Dcr-2 (Endoribonuclease Dcr-2) in Drosophila melanogaster

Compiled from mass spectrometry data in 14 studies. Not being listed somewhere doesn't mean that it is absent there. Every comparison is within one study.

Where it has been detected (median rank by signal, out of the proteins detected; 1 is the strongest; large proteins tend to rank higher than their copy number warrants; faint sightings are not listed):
  S2R+ cells  #260 of 4200 (1 study)
  testis  #1300 of 5700 (1 study)
  preblastoderm embryo extract  #940 of 2500 (1 study)
  midgut  #870 of 1400 (1 study)
  prepupa  #2700 of 6900 (1 study)
  larva  #2400 of 5100 (2 studies, 2100 to 2600)
  head  #2600 of 5300 (3 studies, 2100 to 2700)

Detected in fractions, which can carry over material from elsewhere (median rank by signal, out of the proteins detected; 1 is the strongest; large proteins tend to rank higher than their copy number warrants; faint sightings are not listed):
  Kc167 cells, nucleus  #380 of 3600 (1 study)
  S2 cells, lipid droplets  #800 of 4100 (1 study)

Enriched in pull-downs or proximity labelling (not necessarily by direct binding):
  anti-BRP immunoprecipitation vs IgG control [immunoprecipitates from synaptosome preparations of adult Drosophila melanogaster heads]: 8.2× (n=4)
  Staufen-GFP pull-down vs GFP alone [anti-GFP pull-downs from ovaries of transgenic Drosophila melanogaster flies]: 48× (n=3)
  poly(I:C) vs poly(C) [nucleic acid affinity pull-downs from lysates of Drosophila melanogaster S2 cells]: 19× (n=4)
  poly(A:U) vs poly(U) [nucleic acid affinity pull-downs from lysates of Drosophila melanogaster S2 cells]: 3.5× (n=3)